== PC 44:4 ==

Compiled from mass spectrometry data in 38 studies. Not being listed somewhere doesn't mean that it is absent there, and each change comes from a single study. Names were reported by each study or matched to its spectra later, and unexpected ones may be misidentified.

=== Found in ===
• blood plasma (Mus musculus)	5 studies
• blood plasma (Homo sapiens)	3 studies
• blood serum (Homo sapiens)	3 studies
• kidney (Mus musculus)	3 studies
• sciatic nerve (Mus musculus)	3 studies
• liver (Mus musculus)	3 studies
• blood serum (Mus musculus)	2 studies
• brain (Mus musculus)	2 studies
• blood plasma (Rattus norvegicus)	2 studies
• liver (Rattus norvegicus)	2 studies
• skeletal muscle (Danio rerio)	1 study
• HEK293 cells (Homo sapiens)	1 study
• Huh7 cells (Homo sapiens)	1 study
• GSC 8-11 cells (Homo sapiens)	1 study
• pancreatic cyst fluid (Homo sapiens)	1 study
• skeletal muscle (Homo sapiens)	1 study
• muscle (Homo sapiens)	1 study
• BT-549 cells (Homo sapiens)	1 study
• 22Rv1 cells (Homo sapiens)	1 study
• A375 cells (Homo sapiens)	1 study
• U2OS cells (Homo sapiens)	1 study
• MIA PaCa-2 cells (Homo sapiens)	1 study
• foreskin fibroblasts (Homo sapiens with human cytomegalovirus)	1 study
• foreskin fibroblasts (Homo sapiens)	1 study
• foreskin fibroblasts (Homo sapiens with Human betaherpesvirus 5)	1 study
• HT-1080 cells (Homo sapiens)	1 study
• brown adipose tissue (Mus musculus)	1 study
• retina (Mus musculus)	1 study
• dorsal root ganglion (Mus musculus)	1 study
• lung airways (Mus musculus)	1 study
• spinal cord (Mus musculus)	1 study
• heart ventricle (Mus musculus)	1 study
• cerebral cortex (Mus musculus)	1 study
• supraspinatus muscle (Rattus norvegicus)	1 study
• distal colon (Rattus norvegicus)	1 study
• colon (Rattus norvegicus)	1 study
• intestinal neoplasm (Rattus norvegicus)	1 study
• blood serum (Rattus norvegicus)	1 study
• hippocampus (Rattus norvegicus)	1 study
• heart (Rattus norvegicus)	1 study
• kidney (Rattus norvegicus)	1 study
• lung (Rattus norvegicus)	1 study

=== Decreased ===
• alkylglycerol diet vs standard chow, in dilated cardiomyopathy, in blood plasma of 26-week-old female mice: 2.4× (n=7)
• alkylglycerol diet vs standard chow, in non-transgenic mice, in blood plasma of 26-week-old female mice: 3.3× (n=11)
• alkylglycerol diet vs standard chow, in dilated cardiomyopathy, in blood plasma of 26-week-old male mice: 3× (n=8)
• streptozotocin-induced diabetes (16 weeks) vs non-diabetic vehicle, in blood plasma of adult male FVB/NJ mice: 1.8× (n=6)
• fasted vs fed in TgL mice after tamoxifen, in serum of adult mice: 1.8× (n=4)
• alkylglycerol diet vs standard chow, in dilated cardiomyopathy, in ventricles of 26-week-old male mice: 1.8× (n=8)
• Fads2 knockout vs wild type, in kidney of 8-10 week old male C57BL/6J mice: 3× (n=3)
• Cre-positive (Myrf loss) vs Cre-negative, 12 weeks after tamoxifen, in spinal cord of Plp1-iCKO-Myrf mice: 1.6× (n=5)
• Cre-positive (Myrf loss) vs Cre-negative, 18 weeks after tamoxifen, in spinal cord of Plp1-iCKO-Myrf mice: 1.8× (n=8)